## Yrdc, Threonylcarbamoyl-AMP synthase, Mus musculus

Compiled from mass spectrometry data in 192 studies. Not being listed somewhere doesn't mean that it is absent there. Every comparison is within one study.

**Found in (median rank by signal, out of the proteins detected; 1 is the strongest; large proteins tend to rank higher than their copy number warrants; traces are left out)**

- BV-2 cells | #1200 of 6200 (3 studies, 1100 to 3900)
- Hepa 1-6 cells | #1400 of 6100 (2 studies, 810 to 2000)
- morula | #1200 of 4300 (2 studies)
- round spermatids | #1800 of 6100 (2 studies, 1700 to 1900)
- cancer-associated fibroblasts | #1700 of 5500 (1 study)
- activated splenocytes | #1700 of 5000 (1 study)
- γδT17 cells | #2100 of 6100 (1 study)
- lung tumor | #2000 of 4400 (1 study)
- C2C12 myotubes | #1900 of 3600 (1 study)
- LM3 cells | #2300 of 5800 (1 study)
- late 2-cell embryo | #2200 of 5200 (2 studies, 2000 to 2400)
- testis | #2500 of 6600 (6 studies, 2000 to 3900)
- mammary tumor cells | #1600 of 2700 (1 study)
- cortex | #2600 of 6700 (1 study)
- hepatoma cells | #3000 of 8600 (1 study)
- thymus | #2900 of 7900 (2 studies, 960 to 4900)
- neuroblastoma tumor | #3100 of 8200 (2 studies, 2500 to 3600)
- blastocyst | #2500 of 5200 (2 studies, 1900 to 3000)
- E0771 cells | #2700 of 6000 (1 study)
- late 1-cell embryo | #2500 of 5200 (2 studies, 2300 to 2700)
- retina | #2900 of 6800 (2 studies, 2500 to 3400)
- pluripotent stem cells | #3000 of 7000 (1 study)
- embryonic stem cells | #2600 of 5200 (17 studies, middle half 2100 to 3100)
- thoracic aorta | #3200 of 7900 (1 study)
- BMA3.1A7 cells | #2700 of 5500 (1 study)
- pancreas | #3200 of 7400 (2 studies, 2700 to 3600)
- pancreatic epithelial cells | #2700 of 5400 (1 study)
- spermatocytes | #3100 of 7000 (1 study)
- RAW264.7 cells (Mus musculus with Streptococcus suis) | #2000 of 2800 (1 study)
- small cell lung cancer cells | #2900 of 5700 (1 study)
- Pfa1 cells | #2400 of 4100 (1 study)
- mast cells | #3100 of 6600 (1 study)
- intestinal crypts | #2500 of 4100 (1 study)
- embryonic fibroblasts | #3200 of 6800 (14 studies, middle half 2700 to 4000)
- pancreatic islets | #3300 of 7200 (2 studies, 3200 to 3400)
- CLU177 cells | #2500 of 4100 (1 study)
- lung adenocarcinoma cells | #2900 of 5500 (1 study)
- MII oocytes | #2900 of 5200 (2 studies, 2800 to 3100)
- ovary | #3600 of 7900 (1 study)
- spermatogonia | #3500 of 7300 (1 study)
- colon | #4000 of 9400 (2 studies, 3500 to 4400)
- spinal cord neural stem cells | #3000 of 5400 (1 study)
- NIH-3T3 cells | #3400 of 6800 (3 studies, 1900 to 3800)
- natural killer cells | #2800 of 4600 (1 study)
- hippocampus | #3400 of 6700 (5 studies, 2600 to 3800)
- CGR8 cells | #3200 of 6000 (1 study)
- NSC-34 cells | #3400 of 6300 (1 study)
- activated B cells | #3800 of 7800 (2 studies, 3100 to 4500)
- pancreatic cancer cells | #3600 of 7100 (1 study)
- embryonic cerebral cortex | #3400 of 6200 (2 studies, 3200 to 3600)
- left ventricle | #3100 of 5000 (2 studies, 2500 to 3600)
- cortical neurons | #3600 of 6900 (3 studies, 3600 to 5200)
- kidney tubules | #3500 of 6600 (1 study)
- CD8+ T cells | #3600 of 6800 (10 studies, middle half 2500 to 4400)
- gastruloids | #3100 of 5000 (1 study)
- Neuro-2a cells | #3800 of 7200 (2 studies, 3000 to 4600)
- immortalized macrophages | #3100 of 4900 (1 study)
- colon epithelial cells | #3500 of 6200 (2 studies, 2000 to 5100)
- midbrain | #3200 of 5100 (1 study)
- pancreatic cancer organoids | #3200 of 5100 (1 study)
- striatum | #3800 of 7000 (2 studies, 2700 to 5000)
- proximal colon | #3500 of 5900 (1 study)
- distal colon | #3600 of 6000 (1 study)
- RAW264.7 cells | #3500 of 5700 (2 studies, 3100 to 3900)
- bone marrow-derived macrophages | #4100 of 7800 (3 studies, 2900 to 4400)
- glomerulus | #4000 of 7400 (2 studies, 2600 to 5400)
- immortalized bone marrow-derived macrophages | #3400 of 5400 (2 studies, 2500 to 4400)
- N9 microglia | #3800 of 6300 (1 study)
- CD4+ T cells | #3900 of 6700 (4 studies, 2600 to 5100)
- cytotoxic T cells | #3900 of 6700 (4 studies, 3000 to 4100)
- primary myoblasts | #3800 of 6000 (1 study)
- C2C12 cells | #3800 of 6100 (2 studies, 3400 to 4200)
- stomach | #4300 of 7700 (1 study)
- mIMCD3 cells | #3600 of 5400 (1 study)
- posterior presomitic mesoderm | #4400 of 7800 (1 study)
- heart | #3700 of 5500 (1 study)
- nucleus accumbens | #3700 of 5400 (1 study)
- MH22a cells | #4000 of 6300 (1 study)
- ileum | #4000 of 6100 (1 study)
- spleen | #4700 of 8600 (2 studies, 4100 to 5300)
- ML-1 cells | #4300 of 7000 (1 study)
- anterior presomitic mesoderm | #4600 of 7800 (1 study)
- liver | #4400 of 7200 (10 studies, middle half 3800 to 5600)
- brain | #4600 of 7700 (8 studies, middle half 3100 to 5600)
- MIN6 cells | #4800 of 8300 (1 study)
- hypothalamus | #4500 of 7100 (2 studies, 4400 to 4500)
- somites | #4700 of 7800 (1 study)
- blood progenitor cells | #4900 of 8300 (1 study)
- IMG microglial cells | #4800 of 7700 (2 studies, 4500 to 5000)
- Th2 cells | #4600 of 7200 (1 study)
- T cells | #4700 of 7400 (1 study)
- B16-F10 cells | #4800 of 7400 (1 study)
- kidney | #4800 of 7400 (5 studies, 2400 to 7200)
- spinal cord | #4700 of 6900 (1 study)
- intestinal epithelial cells | #5000 of 7300 (1 study)
- kidney glomerulus | #5800 of 8800 (1 study)
- subcutaneous adipose tissue | #5800 of 8700 (1 study)
- visceral adipose tissue | #5900 of 8700 (1 study)
- lung | #6700 of 9700 (1 study)
- glomeruli | #6800 of 9700 (1 study)

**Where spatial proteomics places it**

- cytoplasm | liver

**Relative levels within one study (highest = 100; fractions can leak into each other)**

- morula 100, 8-cell embryo 61, blastocyst 52, 4-cell embryo 45, down to MII oocytes 22
- BV-2 cells 100, cultured microglia 30, microglia 10
- liver 100, bone marrow 37, spleen 32, brain 25, down to gonadal adipose tissue 15
- fractions of neural stem cells: cytosol 100, whole 84, nucleus 21
- fractions of 4T1 cells: blebbisomes 100, motile vesicles 76, small extracellular vesicles 68, large extracellular vesicles 66, down to 2800 g pellet 47

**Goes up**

- primary B cells from mouse lymph nodes, activated in culture | LPS + IL-4 stimulation vs naive | 4x (n=3)
- CD19+ B cells sorted from lymph nodes of adult C57BL/6 mice | LPS and IL-4 (24 h) vs naive | 2.3x (n=3)
- B cells purified from lymph nodes of adult C57BL/6 mice | anti-CD40 (40 h) vs naive | 1.5x (n=3)
- B cells purified from lymph nodes of adult C57BL/6 mice | anti-CD40 + IL-4 (40 h) vs naive | 2x (n=3)
- B cells purified from lymph nodes of adult C57BL/6 mice | anti-IgM (40 h) vs naive | 1.9x (n=3)
- B cells purified from lymph nodes of adult C57BL/6 mice | anti-IgM + anti-CD40 (40 h) vs naive | 3x (n=3); this study has 2 more such comparisons
- sorted CD45-intermediate B220-intermediate IgM-negative pro- and pre-B cell precursors from bone marrow of mice | leukemia with heterozygous mutant IL7R vs control pro/pre-B cells | 1.6x (n=3)
- primary CD4+ T cells from mice transduced with an empty vector | CD3/CD28 activation for 24 h vs non-stimulated, empty vector | 2.2x (n=4)
- primary CD4+ T cells from mice transduced with an empty vector | CD3/CD28 activation for 48 h vs non-stimulated, empty vector | 2.3x (n=4)
- CD8+ T cells from wild-type mice | CD3/CD28 stimulation for 48 h vs not stimulated, Foxk1 knockout | 2.3x (n=4)
- mouse embryonic stem cells (E14TG2a) differentiated towards epiblast-like cells | 72 h of epiblast-like cell induction vs untreated | 1.5x (n=4)
- epiblast-like cells differentiated for 48 h from mouse J1 embryonic stem cells vs naive mouse J1 embryonic stem cells cultured in 2i/LIF | epiblast-like cells (48 h differentiation) vs naive embryonic stem cells, both wild type | 1.5x (n=3)
- medium conditioned for 24 h by gonadal white adipose tissue adipocytes from high-fat-diet-fed mice | medium from Atg7 knockout adipocytes vs medium from wild type adipocytes, both on high-fat diet | 2x (n=4)
- immortalized adult-derived mouse microglial (IMG) cells | LPS (24 h) vs untreated, in wild type cells | 1.8x (n=3)
- immortalized adult-derived mouse microglial (IMG) cells | LPS (24 h) vs untreated, in Kdm5b knockout cells | 1.7x (n=3)
- immortalized mouse macrophages (wild type) | LPS (6 h) vs untreated | 1.9x (n=3)
- immortalized mouse macrophages (wild type) | LPS (24 h) vs untreated | 2.4x (n=3)
- immortalized mouse macrophages with CRISPR MARCKS knockout | LPS (6 h) vs untreated, in MARCKS knockout cells | 2.3x (n=3)
- immortalized mouse macrophages with CRISPR MARCKS knockout | LPS (24 h) vs untreated, in MARCKS knockout cells | 2.7x (n=3)
- liver of male C57BL/6 mice | CCl4 vs olive oil control | 1.3x (n=3)
- liver of mice | liver-specific Lonp1 knockout vs wild type | 2.1x (n=3)
- cytoplasmic fraction of livers from 3-month-old C57BL/6 mice | hepatocyte-specific Atg7 knockout vs control | 2x
- mouse MBEC4 brain microvascular endothelial cells | low arginine vs normal arginine medium, both with DMSO | 2.2x (n=3)
- mouse MBEC4 brain microvascular endothelial cells | low arginine vs normal arginine medium, both with GCN2iB | 2.4x (n=3)
- mouse oocytes and preimplantation embryos | morula vs 8-cell embryo | 1.5x (n=3)
- mouse NIH-3T3 fibroblasts | valinomycin vs vehicle | 2.1x (n=3)
- mouse NIH/3T3 fibroblasts | cycloheximide vs control | 1.5x (n=4)
- sorted male germ cells from mouse testis | zygotene vs leptotene spermatocytes | 2x (n=3)

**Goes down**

- CD8 T cells sorted from lymph nodes of P14 TCR-transgenic mice after in vitro peptide stimulation | PD184352 (2 uM) vs no inhibitor, both GP33-stimulated for 24 h | 1.8x (n=3)
- in vitro activated cytotoxic T lymphocytes from mouse, maintained in IL-2 | cycloheximide vs none, during 4.5 h anti-CD3 restimulation, wild type | 1.7x (n=4)
- mouse embryonic fibroblasts and early iPSC colonies during reprogramming with Yamanaka factors | CYLD-deficient vs wild-type, day 3 of reprogramming | 3.2x (n=3)
- mouse embryonic fibroblasts and early iPSC colonies during reprogramming with Yamanaka factors | CYLD-deficient vs wild-type, day 4 of reprogramming | 1.9x (n=3)
- mouse E14 embryonic stem cells | mTOR inhibitor (48 h) vs untreated | 1.9x (n=3)
- mouse embryonic stem cell-derived gastruloids | 120 h vs 0 h | 1.8x (n=3)
- mouse embryonic stem cell-derived gastruloids | 96 h vs 0 h | 1.5x (n=3)
- liver of male C57BL/6 mice | NPLC0393 vs no NPLC0393, both with CCl4 | 1.5x (n=3)
- cytoplasmic fraction of livers from 3-month-old C57BL/6 mice | p62 T352A knock-in vs p62 wild type, both with hepatocyte Atg7 knockout | 2x
- cultured primary mouse mast cells | IgE and IL-4 vs untreated | 1.5x (n=4)
- mouse MH22a hepatoma cells | tirapazamine-resistant subline (kept in 5 µM tirapazamine) vs parental line | 1.3x (n=3)
- oocytes isolated from mouse ovaries | postnatal day 5 vs day 2 | 1.8x (n=6)
- oocytes isolated from mouse ovaries | postnatal day 15 vs day 10 | 1.8x (n=6)
- testis of six-week-old male C57 mice | NHWD870 (4 mg/kg, 3 weeks) vs untreated | 1.4x (n=3)
- testes of postnatal day 14 mice | Stra8-Cre Rnu11 (U11 snRNA) knockout vs control | 1.6x (n=3)

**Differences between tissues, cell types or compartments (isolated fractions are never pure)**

- mouse neural stem cells | nucleus vs whole cell input | 3.8x lower (n=4)
- mouse neural stem cells | nucleus vs cytosol | 4.7x lower (n=4)
- Mus musculus | pDC vs cDC2 | 2.9x higher (n=4)

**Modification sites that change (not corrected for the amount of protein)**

- S61 phosphorylation (Q3U5F4): mouse embryonic stem cells grown in SILAC medium | etoposide (0.5 µM, 4 h) vs untreated | 3.5x lower (n=2)